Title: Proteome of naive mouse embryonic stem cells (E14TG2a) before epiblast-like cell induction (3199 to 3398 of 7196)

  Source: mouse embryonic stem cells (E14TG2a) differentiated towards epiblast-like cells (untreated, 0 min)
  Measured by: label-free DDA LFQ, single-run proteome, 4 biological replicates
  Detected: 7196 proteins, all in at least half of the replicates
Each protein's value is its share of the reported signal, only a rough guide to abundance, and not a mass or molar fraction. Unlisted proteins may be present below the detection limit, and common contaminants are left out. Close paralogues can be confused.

N(G),N(G)-dimethylarginine dimethylaminohydrolase 1 (Ddah1) [Q9CWS0]: 27 ppm; Exportin-6 (Xpo6) [Q924Z6]: 27 ppm; Probable tRNA(His) guanylyltransferase (Thg1l) [Q9CY52]: 27 ppm; N-acylneuraminate cytidylyltransferase (Cmas) [Q99KK2]: 27 ppm; Transcription initiation factor TFIID subunit 5 (Taf5) [Q8C092]: 27 ppm; Small ribosomal subunit protein bS1m (Mrps28) [Q9CY16]: 27 ppm; ATP-dependent (S)-NAD(P)H-hydrate dehydratase (Naxd) [Q9CZ42]: 27 ppm; SRSF protein kinase 2 (Srpk2) [O54781]: 27 ppm; Rap1 GTPase-GDP dissociation stimulator 1 (Rap1gds1) [E9Q912]: 27 ppm; Nuclear envelope pore membrane protein POM 121 (Pom121) [Q8K3Z9]: 27 ppm; General transcription factor IIH subunit 1 (Gtf2h1) [Q9DBA9]: 27 ppm; Transcription factor Sp3 (Sp3) [O70494]: 27 ppm; Mediator of RNA polymerase II transcription subunit 1 (Med1) [Q925J9]: 27 ppm; FK506-binding protein 15 (Fkbp15) [Q6P9Q6]: 27 ppm; UV excision repair protein RAD23 (Rad23a) [Q8CAP3]: 27 ppm; Magnesium-dependent phosphatase 1 (Mdp1) [Q9D967]: 27 ppm; BolA-like protein 1 (Bola1) [Q9D8S9]: 27 ppm.
Mitochondrial inner membrane m-AAA protease component AFG3L1 (Afg3l1) [Q920A7]: 27 ppm; DENN domain-containing protein 4C (Dennd4c) [A6H8H2]: 27 ppm; Integrator complex subunit 12 (Ints12) [Q9D168]: 27 ppm; Uracil-DNA glycosylase (Ung) [P97931]: 27 ppm; Arf-GAP with coiled-coil, ANK repeat and PH domain-containing protein 2 (Acap2) [Q6ZQK5]: 27 ppm; Integrin alpha-V (Itgav) [P43406]: 27 ppm; 3-beta-hydroxysteroid-Delta(8),Delta(7)-isomerase (Ebp) [P70245]: 27 ppm; Plexin-A1 (Plxna1) [P70206]: 27 ppm; Prostaglandin E synthase 2 (Ptges2) [Q8BWM0]: 27 ppm; Rab3 GTPase-activating protein non-catalytic subunit (Rab3gap2) [Q8BMG7]: 27 ppm; H2B.U histone 2 (H2bu2/H2bc26/H2bc21) [Q9D2U9]: 27 ppm; RNA-binding protein Ro60 (RO60) [O08848]: 27 ppm; Death domain-associated protein 6 (Daxx) [O35613]: 27 ppm; Cell surface A33 antigen (Gpa33) [Q9JKA5]: 27 ppm; Zinc finger protein 830 (Znf830) [Q8R1N0]: 27 ppm; Nuclear transcription factor Y subunit beta (Nfyb) [P63139]: 27 ppm; Telomerase RNA component interacting RNase (Trir) [Q9D735]: 27 ppm.
Conserved oligomeric Golgi complex subunit 2 (Cog2) [Q921L5]: 26 ppm; Coiled-coil domain-containing protein 117 (Ccdc117) [Q6PB51]: 26 ppm; Trafficking protein particle complex subunit 11 (Trappc11) [B2RXC1]: 26 ppm; Deoxycytidine kinase (Dck) [P43346]: 26 ppm; ADP-ribosylation factor-binding protein GGA3 (Gga3) [Q8BMI3]: 26 ppm; Transcription initiation factor TFIID subunit 9 (Taf9) [Q8VI33]: 26 ppm; L-fucose kinase (Fcsk) [Q7TMC8]: 26 ppm; Neural cell adhesion molecule 1 (Ncam1) [P13595]: 26 ppm; COMM domain-containing protein 4 (Commd4) [Q9CQ02]: 26 ppm; Selenocysteine lyase (Scly) [Q9JLI6]: 26 ppm; Integrin alpha-5 (Itga5) [P11688]: 26 ppm; Interferon regulatory factor 2-binding protein 2 (Irf2bp2) [E9Q1P8]: 26 ppm; Rab proteins geranylgeranyltransferase component A 1 (Chm) [Q9QXG2]: 26 ppm; 5'-nucleotidase domain-containing protein 1 (Nt5dc1) [Q8C5P5]: 26 ppm; Thymocyte nuclear protein 1 (Thyn1) [Q91YJ3]: 26 ppm; Tumor susceptibility gene 101 protein (Tsg101) [Q61187]: 26 ppm; N-acetyltransferase ESCO2 (Esco2) [Q8CIB9]: 26 ppm.
Flt3-interacting zinc finger protein 1 (Fiz1) [Q9WTJ4]: 26 ppm; Nuclear receptor subfamily 0 group B member 1 (Nr0b1) [Q61066]: 26 ppm; Cytoplasmic dynein 2 heavy chain 1 (Dync2h1) [Q45VK7]: 26 ppm; Vacuolar protein sorting-associated protein 33B (Vps33b) [P59016]: 26 ppm; tRNA methyltransferase 10 homolog A (Trmt10a) [Q8C1Z8]: 26 ppm; AMP deaminase 2 (Ampd2) [Q9DBT5]: 26 ppm; Mitochondrial import inner membrane translocase subunit Tim10 (Timm10) [P62073]: 26 ppm; Mediator of RNA polymerase II transcription subunit 8 (Med8) [Q9D7W5]: 26 ppm; STING ER exit protein (Steep1) [Q8VDP2]: 26 ppm; Dedicator of cytokinesis protein 11 (Dock11) [A2AF47]: 26 ppm; Phosphatidylserine synthase 1 (Ptdss1) [Q99LH2]: 26 ppm; Citramalyl-CoA lyase, mitochondrial (Clybl) [Q8R4N0]: 26 ppm; Activator of basal transcription 1 (Abt1) [Q9QYL7]: 26 ppm; Signal transducing adapter molecule 1 (Stam) [P70297]: 26 ppm; CD151 antigen (Cd151) [O35566]: 26 ppm; Lysine-specific demethylase 6A (Kdm6a) [O70546]: 26 ppm; Serine/threonine-protein phosphatase CPPED1 (Cpped1) [Q8BFS6]: 26 ppm.
3-hydroxyisobutyryl-CoA hydrolase, mitochondrial (Hibch) [Q8QZS1]: 26 ppm; GDP-D-glucose phosphorylase 1 (Gdpgp1) [Q3TLS3]: 26 ppm; Glucose-induced degradation protein 8 homolog (Gid8) [Q9D7M1]: 26 ppm; Zinc finger protein 787 (Znf787) [Q8BIF9]: 26 ppm, seen in 3 of 4; Transmembrane protein 87A (Tmem87a) [Q8BXN9]: 26 ppm; Receptor-interacting serine/threonine-protein kinase 3 (Ripk3) [Q9QZL0]: 26 ppm; Inactive C-alpha-formylglycine-generating enzyme 2 (Sumf2) [Q8BPG6]: 26 ppm; Geminin (Gmnn) [O88513]: 26 ppm; Intraflagellar transport protein 172 homolog (Ift172) [Q6VH22]: 26 ppm; Leucine carboxyl methyltransferase 1 (Lcmt1) [A2RTH5]: 26 ppm; CDGSH iron-sulfur domain-containing protein 3, mitochondrial (Cisd3) [B1AR13]: 26 ppm; Ensconsin (Map7) [O88735]: 26 ppm; Gm17330 [L7N290]: 26 ppm; FRY like transcription coactivator (Fryl) [F8VQ05]: 26 ppm; Zinc finger protein 281 (Znf281) [Q99LI5]: 26 ppm; Heat shock 70 kDa protein 1B (Hspa1b/Hspa1a) [P17879]: 26 ppm; Golgi membrane protein 1 (Golm1) [Q91XA2]: 26 ppm.
Multifunctional procollagen lysine hydroxylase and glycosyltransferase LH3 (Plod3) [Q9R0E1]: 26 ppm; Large ribosomal subunit protein mL53 (Mrpl53) [Q9D1H8]: 26 ppm; DBIRD complex subunit ZNF326 (Znf326) [O88291]: 26 ppm; PWWP domain-containing DNA repair factor 3A (Pwwp3a) [Q6DID5]: 26 ppm; Histone acetyltransferase KAT8 (Kat8) [Q9D1P2]: 26 ppm; Sentrin-specific protease 6 (Senp6) [Q6P7W0]: 26 ppm; von Willebrand factor A domain-containing protein 8 (Vwa8) [Q8CC88]: 26 ppm; Aurora kinase A (Aurka) [P97477]: 26 ppm; U11/U12 small nuclear ribonucleoprotein 48 kDa protein (Snrnp48) [Q9D361]: 26 ppm, seen in 3 of 4; WD repeat-containing protein 26 (Wdr26) [E0CYH4]: 26 ppm; ER membrane protein complex subunit 2 (Emc2) [Q9CRD2]: 25 ppm; DNA polymerase beta (Polb) [Q8K409]: 25 ppm; Fibronectin type-III domain-containing protein 3A (Fndc3a) [Q8BX90]: 25 ppm; Transmembrane protein 209 (Tmem209) [Q8BRG8]: 25 ppm; Protein KHNYN (Khnyn) [Q80U38]: 25 ppm; Solute carrier family 12 member 2 (Slc12a2) [P55012]: 25 ppm; Microtubule-associated protein RP/EB family member 2 (Mapre2) [Q8R001]: 25 ppm.
Transforming, acidic coiled-coil containing protein 2 (Tacc2) [E9Q8T1]: 25 ppm; Dual specificity mitogen-activated protein kinase kinase 6 (Map2k6) [P70236]: 25 ppm; Proto-oncogene tyrosine-protein kinase Src (Src) [P05480]: 25 ppm; UPF0690 protein C1orf52 homolog (Q9CWU4): 25 ppm; F-box-like/WD repeat-containing protein TBL1XR1 (Tbl1xr1) [Q8BHJ5]: 25 ppm; ELAV-like protein 2 (Elavl2) [Q60899]: 25 ppm; Sperm-associated antigen 5 (Spag5) [Q7TME2]: 25 ppm; Tyrosine-protein phosphatase non-receptor type 21 (Ptpn21) [Q62136]: 25 ppm; DnaJ homolog subfamily A member 4 (Dnaja4) [Q9JMC3]: 25 ppm; Phosphorylase b kinase regulatory subunit alpha, skeletal muscle isoform (Phka1) [P18826]: 25 ppm; Bcl-2-like protein 13 (Bcl2l13) [P59017]: 25 ppm; Protein Daple (Ccdc88c) [Q6VGS5]: 25 ppm; Rab3 GTPase-activating protein catalytic subunit (Rab3gap1) [Q80UJ7]: 25 ppm; Phosphatidylserine decarboxylase proenzyme, mitochondrial (Pisd) [Q8BSF4]: 25 ppm; Interferon regulatory factor 2-binding protein 1 (Irf2bp1) [Q8R3Y8]: 25 ppm; General transcription factor IIH subunit 4 (Gtf2h4) [O70422]: 25 ppm; ATP synthase mitochondrial F1 complex assembly factor 1 (Atpaf1) [Q811I0]: 25 ppm.
Endophilin-B2 (Sh3glb2) [Q8R3V5]: 25 ppm; Isovaleryl-CoA dehydrogenase, mitochondrial (Ivd) [Q9JHI5]: 25 ppm; NF-kappa-B-repressing factor (Nkrf) [Q8BY02]: 25 ppm; N-alpha-acetyltransferase 16, NatA auxiliary subunit (Naa16) [Q9DBB4]: 25 ppm; Proteasome assembly chaperone 3 (Psmg3) [Q9CZH3]: 25 ppm; Transmembrane protein 33 (Tmem33) [Q9CR67]: 25 ppm; Little elongation complex subunit 1 (Ice1) [E9Q286]: 25 ppm; Probable cysteine--tRNA ligase, mitochondrial (Cars2) [Q8BYM8]: 25 ppm; DNA replication complex GINS protein PSF2 (Gins2) [Q9D600]: 25 ppm; Mitochondrial import inner membrane translocase subunit Tim23 (Timm23) [Q9WTQ8]: 25 ppm; WD repeat domain phosphoinositide-interacting protein 2 (Wipi2) [Q80W47]: 25 ppm; Ras-related protein Rab-21 (Rab21) [P35282]: 25 ppm; Actin-related protein 2/3 complex subunit 1A (Arpc1a) [Q9R0Q6]: 25 ppm; Nidogen-1 (Nid1) [P10493]: 25 ppm; Vacuolar protein sorting-associated protein 26C (Vps26c) [O35075]: 25 ppm; Ras-related GTP-binding protein C (Rragc) [Q99K70]: 25 ppm; Mediator of RNA polymerase II transcription subunit 20 (Med20) [Q9R0X0]: 25 ppm.
Cytochrome c oxidase subunit 6C (Cox6c) [Q9CPQ1]: 25 ppm; Zinc finger protein 989 (Zfp989) [H3BLB0]: 25 ppm; U3 small nucleolar RNA-associated protein NOL7 (Nol7) [Q9D7Z3]: 25 ppm; Sentrin-specific protease 1 (Senp1) [P59110]: 25 ppm; Nibrin (Nbn) [Q9R207]: 25 ppm; Large ribosomal subunit protein uL22m (Mrpl22) [Q8BU88]: 25 ppm; Alpha-endosulfine (Ensa) [P60840]: 25 ppm; Microtubule-associated protein 1 light chain 3 beta (Map1lc3b) [Q9CQV6]: 24 ppm; Vacuolar protein sorting-associated protein 51 homolog (Vps51) [Q3UVL4]: 24 ppm; 5'-deoxynucleotidase HDDC2 (Hddc2) [Q3SXD3]: 24 ppm; Glycosylated lysosomal membrane protein (Glmp) [Q9JHJ3]: 24 ppm; Nucleoredoxin (Nxn) [P97346]: 24 ppm; Aldose reductase-related protein 2 (Akr1b8) [P45377]: 24 ppm; Long-chain-fatty-acid--CoA ligase 6 (Acsl6) [Q91WC3]: 24 ppm; MORC family CW-type zinc finger protein 1 (Morc1) [Q9WVL5]: 24 ppm; Plakophilin-4 (Pkp4) [Q68FH0]: 24 ppm; Target of Myb1 membrane trafficking protein (Tom1) [O88746]: 24 ppm.
Uncharacterized protein C19orf47 homolog (2310022A10Rik) [Q8R3Y5]: 24 ppm; Vacuolar protein sorting-associated protein 28 homolog (Vps28) [Q9D1C8]: 24 ppm; eIF-2-alpha kinase GCN2 (Eif2ak4) [Q9QZ05]: 24 ppm; Glycerol kinase (Gk) [Q64516]: 24 ppm; Lysine-specific demethylase 2A (Kdm2a) [P59997]: 24 ppm; Regulatory-associated protein of mTOR (Rptor) [Q8K4Q0]: 24 ppm; Elongator complex protein 5 (Elp5) [Q99L85]: 24 ppm; Small ribosomal subunit protein mS33 (Mrps33) [Q9D2R8]: 24 ppm; Huntingtin (Htt) [P42859]: 24 ppm; Autophagy-related protein 16-1 (Atg16l1) [Q8C0J2]: 24 ppm; N-terminal amino-acid N(alpha)-acetyltransferase NatA (Naa12) [Q9CQX6]: 24 ppm; Splicing factor Cactin (Cactin) [Q9CS00]: 24 ppm; Phosphatidate cytidylyltransferase 2 (Cds2) [Q99L43]: 24 ppm; Auxilin (Dnajc6) [Q80TZ3]: 24 ppm; NADPH:adrenodoxin oxidoreductase, mitochondrial (Fdxr) [Q61578]: 24 ppm; Exocyst complex component 8 (Exoc8) [Q6PGF7]: 24 ppm; Renin receptor (Atp6ap2) [Q9CYN9]: 24 ppm.
Nucleolar MIF4G domain-containing protein 1 (Nom1) [Q3UFM5]: 24 ppm; Regulation of nuclear pre-mRNA domain-containing protein 1A (Rprd1a) [Q8VDS4]: 24 ppm; tRNA (cytidine(32)/guanosine(34)-2'-O)-methyltransferase (Ftsj1) [Q8CBC7]: 24 ppm; Protein O-glucosyltransferase 2 (Poglut2) [Q9JHP7]: 24 ppm; SCAN domain containing 3 (Zbed5) [B2RPU8]: 24 ppm; Abasic site processing protein HMCES (Hmces) [Q8R1M0]: 24 ppm; Damage-control phosphatase ARMT1 (Armt1) [A6H630]: 24 ppm; Importin-8 (Ipo8) [Q7TMY7]: 24 ppm; Condensin-2 complex subunit G2 (Ncapg2) [Q6DFV1]: 24 ppm; Extended synaptotagmin-2 (Esyt2) [Q3TZZ7]: 24 ppm; CDKN2A-interacting protein (Cdkn2aip) [Q8BI72]: 24 ppm; MICOS complex subunit Mic25 (Chchd6) [Q91VN4]: 24 ppm; Small ribosomal subunit protein bS16m (Mrps16) [Q9CPX7]: 24 ppm; Paralemmin-3 (Palm3) [A2TJV2]: 24 ppm; Zinc finger protein 998 (Zfp998) [K7N769]: 24 ppm; Vacuolar protein sorting-associated protein 26B (Vps26b) [Q8C0E2]: 24 ppm; Protein N-terminal asparagine amidohydrolase (Ntan1) [Q64311]: 24 ppm.
Protein max (Max) [P28574]: 24 ppm; LIM domain only 7 (Lmo7) [E9PYF4]: 24 ppm; Serine/threonine-protein kinase DCLK2 (Dclk2) [Q6PGN3]: 24 ppm; Calmodulin-regulated spectrin-associated protein 1 (Camsap1) [A2AHC3]: 24 ppm; DNA polymerase epsilon subunit 3 (Pole3) [Q9JKP7]: 24 ppm; mRNA export factor GLE1 (Gle1) [Q8R322]: 24 ppm; Large ribosomal subunit protein uL24m (Mrpl24) [Q9CQ06]: 24 ppm; Protein SAAL1 (Saal1) [Q9D2C2]: 24 ppm; Histone-lysine N-methyltransferase SMYD3 (Smyd3) [Q9CWR2]: 24 ppm; PHD finger protein 21A (Phf21a) [Q6ZPK0]: 24 ppm; 3'-5' RNA helicase YTHDC2 (Ythdc2) [B2RR83]: 23 ppm; Deoxycytidylate deaminase (Dctd) [Q8K2D6]: 23 ppm; Baculoviral IAP repeat-containing protein 5 (Birc5) [O70201]: 23 ppm.